NADH dehydrogenase [ubiquinone] 1 alpha subcomplex subunit 11 (Ndufa11), Rattus norvegicus

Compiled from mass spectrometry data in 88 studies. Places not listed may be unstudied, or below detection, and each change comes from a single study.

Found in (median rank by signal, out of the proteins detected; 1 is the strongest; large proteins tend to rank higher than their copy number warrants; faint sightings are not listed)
* left ventricle: no. 430 of 5400 (1 study)
* right ventricle: no. 340 of 3200 (2 studies, 280 to 390)
* heart left ventricle: no. 350 of 3300 (5 studies, 160 to 1600)
* left atrium: no. 550 of 5600 (1 study)
* heart ventricle: no. 350 of 2100 (1 study)
* cerebral cortex: no. 490 of 3900 (1 study)
* right atrium: no. 620 of 5700 (1 study)
* heart: no. 380 of 2100 (14 studies, middle half 260 to 940)
* kidney tubules: no. 710 of 5900 (1 study)
* INS-1E cells: no. 950 of 10000 (1 study)
* atrial cardiomyocytes: no. 670 of 4400 (1 study)
* gastrocnemius muscle: no. 240 of 400 (1 study)
* plantaris muscle: no. 430 of 1100 (1 study)
* skeletal muscle: no. 600 of 1700 (1 study)
* spinal cord: no. 1100 of 5500 (4 studies, 700 to 3500)
* muscle: no. 580 of 1400 (1 study)
* primary hepatocytes: no. 760 of 2200 (1 study)
* medial amygdala: no. 1200 of 4500 (1 study)
* brain: no. 970 of 3100 (8 studies, middle half 830 to 1100)
* ovary: no. 870 of 2400 (1 study)
* glomerulus: no. 1500 of 6200 (1 study)
* spinal dorsal horn: no. 770 of 1700 (1 study)
* lateral septum: no. 1200 of 3800 (1 study)
* cultured neuronal cells: no. 1600 of 6300 (1 study)
* kidney: no. 1100 of 2900 (5 studies, 1100 to 3200)
* nucleus accumbens: no. 1600 of 5900 (2 studies, 550 to 2700)
* frontal cortex: no. 1800 of 5800 (2 studies, 1700 to 2000)
* liver: no. 1500 of 3300 (11 studies, middle half 1100 to 1700)
* hippocampus: no. 1700 of 4400 (9 studies, middle half 1300 to 2600)
* neocortex: no. 1500 of 3300 (1 study)
* cardiomyocytes: no. 1500 of 3000 (3 studies, 770 to 2000)
* cortical neurons: no. 1600 of 3300 (2 studies, 1100 to 2200)
* colon: no. 1200 of 1800 (1 study)
* cerebellar white matter: no. 2100 of 4900 (1 study)
* cochlea: no. 1400 of 2000 (1 study)
* primitive heart tube: no. 2700 of 7100 (1 study)
* cardiomyocyte-neuron co-culture: no. 1600 of 2500 (1 study)
* bone marrow mesenchymal stromal cells: no. 2900 of 7300 (1 study)
* thymus: no. 2200 of 3800 (1 study)
* testis: no. 1900 of 2900 (3 studies, 1900 to 2000)
* submandibular gland: no. 2500 of 4700 (1 study)
* astrocytes: no. 2400 of 3700 (1 study)
* neurointermediate lobe of pituitary: no. 3500 of 7400 (2 studies, 3000 to 4000)
* INS-1 cells: no. 2900 of 4600 (1 study)
* cerebellum molecular layer: no. 3200 of 5100 (1 study)
* NR8383 cells: no. 3500 of 6000 (1 study)
* heart primordium: no. 4000 of 7200 (1 study)

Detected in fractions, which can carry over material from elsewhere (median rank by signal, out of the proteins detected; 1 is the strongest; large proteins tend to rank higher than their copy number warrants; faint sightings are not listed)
* INS-1E cells, nucleus: no. 250 of 9300 (1 study)
* INS-1E cells, membranes: no. 760 of 9300 (1 study)
* cardiomyocytes, membranes and myofilaments: no. 430 of 1500 (1 study)
* striatum, membranes: no. 640 of 2400 (1 study)
* frontal cortex, synaptosomes: no. 1300 of 6700 (1 study)
* liver, microsomes: no. 1200 of 5400 (1 study)
* hippocampus, synaptoneurosomes: no. 1100 of 3800 (1 study)
* L6 myoblasts, membranes: no. 1600 of 6200 (1 study)

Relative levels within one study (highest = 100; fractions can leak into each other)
* heart 100, skeletal muscle 46, brain 28, kidney 22, down to lung 3
* fractions of INS-1E cells: nucleus 100, membranes 17, whole 14

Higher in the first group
* TNBS-induced ulcerative colitis vs untreated control [colon tissue of rats]: 1.8-fold (n=3)
* cryoapplication spinal cord injury site vs intact (15 h) [spinal cord of adult Sprague-Dawley rats]: 2.2-fold (n=2)

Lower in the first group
* MCAO with 14 days reperfusion vs sham [right cerebral cortex of adult rats]: 1.7-fold (n=4)
* Tbx18 transduction vs GFP transduction [neonatal rat ventricular myocytes in culture]: 1.5-fold (n=5)

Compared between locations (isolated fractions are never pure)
* cardiac fibroblasts vs cardiomyocytes [Rattus norvegicus]: quantified only in cardiomyocytes (n=3)
* nucleus vs total lysate [Rattus norvegicus INS-1E cells]: 6.8-fold higher (n=3)
* kidney vs lung [Rattus norvegicus]: 8.1-fold higher (n=8, technical repeats)
* liver vs brain [Rattus norvegicus]: 3.2-fold lower (n=8, technical repeats)
* skeletal muscle vs liver, both fresh frozen [Rattus norvegicus]: 4.4-fold higher (n=4)
* right atrium vs right ventricle [heart tissue of rats]: 2-fold lower (n=3)